TG 18:0_20:0_18:1

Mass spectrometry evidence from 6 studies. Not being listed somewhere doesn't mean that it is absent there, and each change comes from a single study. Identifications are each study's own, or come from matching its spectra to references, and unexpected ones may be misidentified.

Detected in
* whole body (Haemonchus contortus): 1 study
* MIA PaCa-2 cells (Homo sapiens): 1 study
* PANC-1 cells (Homo sapiens): 1 study
* white adipose tissue (Homo sapiens): 1 study
* adrenal gland (Mus musculus): 1 study
* brown adipose tissue (Mus musculus): 1 study
* kidney (Mus musculus): 1 study
* testis (Mus musculus): 1 study
* adipose tissue (Mus musculus): 1 study
* CD8+ T cells (Mus musculus): 1 study

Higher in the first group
* activated OT-I CD8+ T cells from mice expanded in culture | phosphoethanolamine (1 day) vs control medium | 1.8-fold (n=5)
* activated OT-I CD8+ T cells from mice expanded in culture | phosphoethanolamine (3 days) vs control medium | 2.1-fold (n=5)
* activated OT-I CD8+ T cells from mice expanded in culture | phosphoethanolamine (5 days) vs control medium | 2.7-fold (n=5)